Title: Igkv4-53, Immunoglobulin kappa variable 4-53, Mus musculus

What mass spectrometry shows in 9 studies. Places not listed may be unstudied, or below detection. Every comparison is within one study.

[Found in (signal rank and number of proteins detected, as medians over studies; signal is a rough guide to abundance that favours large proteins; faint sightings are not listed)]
• blood plasma	#240 of 960 (5 studies, 190 to 340)
• afferent mesenteric lymph	#200 of 330 (1 study)
• bloodstream-form parasites (Trypanosoma brucei brucei with Mus musculus)	#1500 of 5300 (1 study)
• synovial fluid	#940 of 2000 (1 study)
• heart	#3100 of 5500 (1 study)
• spleen	#4900 of 8300 (1 study)

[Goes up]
• 12 days after Trypanosoma brucei brucei infection vs before infection, in control Black mice, in blood plasma of C57BL/6 (Black) mice: 6.6× (n=3)
• 12 days after Trypanosoma brucei brucei infection vs before infection, in haptoglobin-knockout mice, in blood plasma of haptoglobin-knockout mice: 6× (n=3)

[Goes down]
• 5 days after Trypanosoma brucei brucei infection vs before infection, in haptoglobin-knockout mice, in blood plasma of haptoglobin-knockout mice: 2.2× (n=4)

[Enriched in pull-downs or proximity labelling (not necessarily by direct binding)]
• anti-TPR IP vs control rabbit serum IP, in immunoprecipitates from wild-type E16.5 foetal testes of mice: 3.5× (n=3)